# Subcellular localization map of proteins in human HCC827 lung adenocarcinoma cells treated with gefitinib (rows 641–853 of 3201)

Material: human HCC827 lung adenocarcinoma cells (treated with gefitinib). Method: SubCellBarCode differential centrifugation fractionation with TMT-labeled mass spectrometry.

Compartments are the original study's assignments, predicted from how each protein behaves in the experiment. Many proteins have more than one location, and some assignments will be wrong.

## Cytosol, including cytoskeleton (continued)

| gene name | name | note |
| --- | --- | --- |
| RAB3IP | Rab-3A-interacting protein |  |
| RABEP1 | Rab GTPase-binding effector protein 1 |  |
| RABEP2 | Rab GTPase-binding effector protein 2 |  |
| RABGAP1 | Rab GTPase-activating protein 1 |  |
| RAD1 | Cell cycle checkpoint protein RAD1 | UniProt's location: nucleus |
| RAD23A | UV excision repair protein RAD23 homolog A | UniProt's location: nucleus |
| RAD23B | UV excision repair protein RAD23 homolog B |  |
| RAD51 | DNA repair protein RAD51 homolog 1 |  |
| RAD51AP1 | RAD51-associated protein 1 | UniProt's location: chromosome and nucleus |
| RAD51B | DNA repair protein RAD51 homolog 2 | UniProt's location: nucleus |
| RALBP1 | RalA-binding protein 1 |  |
| RALGAPA1 | Ral GTPase-activating protein subunit alpha-1 |  |
| RALGAPA2 | Ral GTPase-activating protein subunit alpha-2 |  |
| RALGAPB | Ral GTPase-activating protein subunit beta |  |
| RANGAP1 | Ran GTPase-activating protein 1 |  |
| RAPGEF2 | Rap guanine nucleotide exchange factor 2 |  |
| RASA2 | Ras GTPase-activating protein 2 |  |
| RASAL2 | Ras GTPase-activating protein nGAP |  |
| RASSF5 | Ras association domain-containing protein 5 |  |
| RASSF7 | Ras association domain-containing protein 7 |  |
| RB1 | Retinoblastoma-associated protein |  |
| RB1CC1 | RB1-inducible coiled-coil protein 1 |  |
| RBP1 | Retinol-binding protein 1 |  |
| RCCD1 | RCC1 domain-containing protein 1 | UniProt's location: chromosome |
| RDX | Radixin |  |
| RELA | Transcription factor p65 |  |
| REPS1 | RalBP1-associated Eps domain-containing protein 1 | UniProt's location: membrane and clathrin-coated pit |
| RFWD3 | E3 ubiquitin-protein ligase RFWD3 |  |
| RGP1 | RAB6A-GEF complex partner protein 2 |  |
| RICTOR | Rapamycin-insensitive companion of mTOR | UniProt's location: cell membrane and endoplasmic reticulum |
| RILPL1 | RILP-like protein 1 |  |
| RIOK1 | Serine/threonine-protein kinase RIO1 |  |
| RIOK2 | Serine/threonine-protein kinase RIO2 |  |
| RIOK3 | Serine/threonine-protein kinase RIO3 |  |
| RMI2 | RecQ-mediated genome instability protein 2 | UniProt's location: nucleus |
| RNF187 | E3 ubiquitin-protein ligase RNF187 |  |
| RNF214 | RING finger protein 214 |  |
| RNF31 | E3 ubiquitin-protein ligase RNF31 |  |
| RNF7 | RING-box protein 2 |  |
| RNGTT | mRNA-capping enzyme | UniProt's location: nucleus |
| RPA2 | Replication protein A 32 kDa subunit | UniProt's location: nucleus and pml body |
| RPAIN | RPA-interacting protein |  |
| RPAP3 | RNA polymerase II-associated protein 3 |  |
| RPS6KA1 | Ribosomal protein S6 kinase alpha-1 |  |
| RPS6KB2 | Ribosomal protein S6 kinase beta-2 |  |
| RPS6KC1 | Ribosomal protein S6 kinase delta-1 |  |
| RUVBL2 | RuvB-like 2 |  |
| RWDD3 | RWD domain-containing protein 3 |  |
| SAAL1 | Protein SAAL1 | UniProt's location: nucleus |
| SAE1 | SUMO-activating enzyme subunit 1 | UniProt's location: nucleus |
| SASS6 | Spindle assembly abnormal protein 6 homolog |  |
| SBDS | Ribosome maturation protein SBDS |  |
| SCAND1 | SCAN domain-containing protein 1 | UniProt's location: nucleus |
| SCLT1 | Sodium channel and clathrin linker 1 |  |
| SCOC | Short coiled-coil protein |  |
| SCYL1 | N-terminal kinase-like protein |  |
| SDCCAG8 | Serologically defined colon cancer antigen 8 |  |
| SEC13 | Protein SEC13 homolog |  |
| SEC23A | Protein transport protein Sec23A |  |
| SEC23IP | SEC23-interacting protein |  |
| SEC24C | Protein transport protein Sec24C |  |
| SEC24D | Protein transport protein Sec24D |  |
| SERF2 | Small EDRK-rich factor 2 |  |
| SESN1 | Sestrin-1 |  |
| SESN2 | Sestrin-2 |  |
| SETD3 | Actin-histidine N-methyltransferase |  |
| SETD6 | N-lysine methyltransferase SETD6 | UniProt's location: nucleus |
| SETD7 | Histone-lysine N-methyltransferase SETD7 | UniProt's location: nucleus and chromosome |
| SGTA | Small glutamine-rich tetratricopeptide repeat-containing protein alpha |  |
| SH2B1 | SH2B adapter protein 1 |  |
| SH3GLB1 | Endophilin-B1 |  |
| SH3PXD2A | SH3 and PX domain-containing protein 2A |  |
| SHC1 | SHC-transforming protein 1 |  |
| SHKBP1 | SH3KBP1-binding protein 1 | UniProt's location: lysosome |
| SHOC2 | Leucine-rich repeat protein SHOC-2 |  |
| SHROOM3 | Protein Shroom3 |  |
| SIKE1 | Suppressor of IKBKE 1 |  |
| SIPA1 | Signal-induced proliferation-associated protein 1 |  |
| SIRT2 | NAD-dependent protein deacetylase sirtuin-2 |  |
| SIVA1 | Apoptosis regulatory protein Siva |  |
| SKP1 | S-phase kinase-associated protein 1 |  |
| SLAIN2 | SLAIN motif-containing protein 2 |  |
| SLC7A6OS | Probable RNA polymerase II nuclear localization protein SLC7A6OS |  |
| SMC2 | Structural maintenance of chromosomes protein 2 |  |
| SMCR8 | Guanine nucleotide exchange protein SMCR8 |  |
| SMG6 | Telomerase-binding protein EST1A |  |
| SMG7 | Nonsense-mediated mRNA decay factor SMG7 |  |
| SMIM8 | Small integral membrane protein 8 | UniProt's location: membrane |
| SMOC1 | SPARC-related modular calcium-binding protein 1 | UniProt's location: secreted and extracellular space |
| SMYD2 | N-lysine methyltransferase SMYD2 |  |
| SNAP29 | Synaptosomal-associated protein 29 |  |
| SNAPC5 | snRNA-activating protein complex subunit 5 | UniProt's location: nucleus |
| SNAPIN | SNARE-associated protein Snapin |  |
| SNTA1 | Alpha-1-syntrophin |  |
| SNX15 | Sorting nexin-15 |  |
| SNX17 | Sorting nexin-17 |  |
| SNX18 | Sorting nexin-18 |  |
| SNX2 | Sorting nexin-2 | UniProt's location: early endosome membrane and cell projection |
| SNX27 | Sorting nexin-27 |  |
| SNX30 | Sorting nexin-30 | UniProt's location: early endosome membrane |
| SNX33 | Sorting nexin-33 |  |
| SNX4 | Sorting nexin-4 | UniProt's location: early endosome membrane |
| SNX6 | Sorting nexin-6 |  |
| SNX7 | Sorting nexin-7 | UniProt's location: early endosome membrane |
| SNX8 | Sorting nexin-8 | UniProt's location: early endosome membrane |
| SOWAHC | Ankyrin repeat domain-containing protein SOWAHC |  |
| SPA17 | Sperm surface protein Sp17 | UniProt's location: membrane |
| SPAST | Spastin |  |
| SPATA7 | Spermatogenesis-associated protein 7 |  |
| SPIRE2 | Protein spire homolog 2 |  |
| SRGAP2 | SLIT-ROBO Rho GTPase-activating protein 2 |  |
| SRGAP3 | SLIT-ROBO Rho GTPase-activating protein 3 |  |
| SRP19 | Signal recognition particle 19 kDa protein |  |
| SRP54 | Signal recognition particle subunit SRP54 |  |
| SRP68 | Signal recognition particle subunit SRP68 |  |
| SRP72 | Signal recognition particle subunit SRP72 |  |
| ST13 | Hsc70-interacting protein |  |
| STAM | Signal transducing adapter molecule 1 |  |
| STAM2 | Signal transducing adapter molecule 2 |  |
| STAT3 | Signal transducer and activator of transcription 3 |  |
| STIP1 | Stress-induced-phosphoprotein 1 |  |
| STK3 | Serine/threonine-protein kinase 3 |  |
| STRAP | Serine-threonine kinase receptor-associated protein |  |
| STRIP1 | Striatin-interacting protein 1 |  |
| STRIP2 | Striatin-interacting protein 2 |  |
| STRN | Striatin |  |
| STRN3 | Striatin-3 |  |
| STRN4 | Striatin-4 |  |
| STUB1 | E3 ubiquitin-protein ligase CHIP |  |
| STXBP4 | Syntaxin-binding protein 4 |  |
| STXBP5 | Syntaxin-binding protein 5 |  |
| SUGCT | Succinyl-CoA:glutarate CoA-transferase | UniProt's location: mitochondrion |
| SYNRG | Synergin gamma |  |
| SZT2 | KICSTOR complex protein SZT2 | UniProt's location: lysosome and peroxisome |
| TACC3 | Transforming acidic coiled-coil-containing protein 3 |  |
| TANC1 | Protein TANC1 | UniProt's location: postsynaptic density |
| TANC2 | Protein TANC2 | UniProt's location: cell projection and dendritic spine |
| TANGO6 | Transport and Golgi organization protein 6 homolog | UniProt's location: membrane |
| TANK | TRAF family member-associated NF-kappa-B activator |  |
| TAOK1 | Serine/threonine-protein kinase TAO1 |  |
| TAOK3 | Serine/threonine-protein kinase TAO3 |  |
| TARBP1 | tRNA (guanosine(18)-2'-O)-methyltransferase TARBP1 |  |
| TBC1D23 | TBC1 domain family member 23 |  |
| TBC1D25 | TBC1 domain family member 25 |  |
| TBC1D5 | TBC1 domain family member 5 |  |
| TBC1D7 | TBC1 domain family member 7 |  |
| TBKBP1 | TANK-binding kinase 1-binding protein 1 |  |
| TBPL1 | TATA box-binding protein-like 1 |  |
| TCEAL1 | Transcription elongation factor A protein-like 1 | UniProt's location: nucleus |
| TCP1 | T-complex protein 1 subunit alpha |  |
| TCP11L2 | T-complex protein 11-like protein 2 |  |
| TDG | G/T mismatch-specific thymine DNA glycosylase | UniProt's location: nucleus |
| TDP2 | Tyrosyl-DNA phosphodiesterase 2 |  |
| TECPR2 | Tectonin beta-propeller repeat-containing protein 2 |  |
| TELO2 | Telomere length regulation protein TEL2 homolog |  |
| TFCP2 | Alpha-globin transcription factor CP2 | UniProt's location: nucleus |
| TFDP1 | Transcription factor Dp-1 |  |
| TFEB | Transcription factor EB |  |
| TGFBRAP1 | Transforming growth factor-beta receptor-associated protein 1 |  |
| TGM2 | Protein-glutamine gamma-glutamyltransferase 2 |  |
| THAP1 | THAP domain-containing protein 1 | UniProt's location: nucleus and nucleoplasm |
| THG1L | Probable tRNA(His) guanylyltransferase |  |
| THUMPD1 | THUMP domain-containing protein 1 |  |
| THYN1 | Thymocyte nuclear protein 1 | UniProt's location: nucleus |
| TJAP1 | Tight junction-associated protein 1 | UniProt's location: Golgi and cell junction |
| TJP2 | Tight junction protein 2 | UniProt's location: cell junction and adherens junction |
| TMED8 | Protein TMED8 |  |
| TMEM102 | Transmembrane protein 102 | UniProt's location: cell membrane |
| TMOD1 | Tropomodulin-1 |  |
| TMOD2 | Tropomodulin-2 |  |
| TMOD3 | Tropomodulin-3 |  |
| TNFAIP1 | BTB/POZ domain-containing adapter for CUL3-mediated RhoA degradation protein 2 |  |
| TNFAIP8 | Tumor necrosis factor alpha-induced protein 8 |  |
| TNIK | TRAF2 and NCK-interacting protein kinase |  |
| TNKS1BP1 | 182 kDa tankyrase-1-binding protein |  |
| TNPO1 | Transportin-1 |  |
| TNPO3 | Transportin-3 |  |
| TOLLIP | Toll-interacting protein |  |
| TOM1 | Target of Myb1 membrane trafficking protein |  |
| TOM1L2 | TOM1-like protein 2 |  |
| TPD52 | Tumor protein D52 |  |
| TPD52L1 | Tumor protein D53 |  |
| TPD52L2 | Tumor protein D54 |  |
| TPGS2 | Tubulin polyglutamylase complex subunit 2 |  |
| TPM1 | Tropomyosin alpha-1 chain |  |
| TPM3 | Tropomyosin alpha-3 chain |  |
| TPM4 | Tropomyosin alpha-4 chain |  |
| TPRKB | EKC/KEOPS complex subunit TPRKB |  |
| TRAF7 | E3 ubiquitin-protein ligase TRAF7 |  |
| TRAPPC1 | Trafficking protein particle complex subunit 1 | UniProt's location: Golgi and endoplasmic reticulum |
| TRAPPC11 | Trafficking protein particle complex subunit 11 | UniProt's location: Golgi |
| TRAPPC12 | Trafficking protein particle complex subunit 12 | UniProt's location: endoplasmic reticulum and nucleus |
| TRAPPC13 | Trafficking protein particle complex subunit 13 |  |
| TRAPPC2L | Trafficking protein particle complex subunit 2-like protein |  |
| TRAPPC5 | Trafficking protein particle complex subunit 5 | UniProt's location: Golgi and endoplasmic reticulum |
| TRAPPC6B | Trafficking protein particle complex subunit 6B | UniProt's location: Golgi and endoplasmic reticulum |
| TRAPPC8 | Trafficking protein particle complex subunit 8 | UniProt's location: Golgi |
| TRIM23 | E3 ubiquitin-protein ligase TRIM23 |  |
| TRIM25 | E3 ubiquitin/ISG15 ligase TRIM25 |  |
| TRIM37 | E3 ubiquitin-protein ligase TRIM37 |  |
| TRIM68 | E3 ubiquitin-protein ligase TRIM68 |  |
| TRIOBP | TRIO and F-actin-binding protein |  |
| TRMT11 | tRNA (guanine(10)-N(2))-methyltransferase TRMT11 |  |
| TRMT13 | tRNA:m(4)X modification enzyme TRM13 homolog |  |
| TRMT44 | Probable tRNA (uracil-O(2)-)-methyltransferase |  |
| TROAP | Tastin |  |
| TRUB1 | Pseudouridylate synthase TRUB1 |  |
| TSC1 | Hamartin |  |
| TSC2 | Tuberin |  |
| TSC22D2 | TSC22 domain family protein 2 |  |
| TSG101 | Tumor susceptibility gene 101 protein |  |
| TSN | Translin |  |
| TTC12 | Tetratricopeptide repeat protein 12 |  |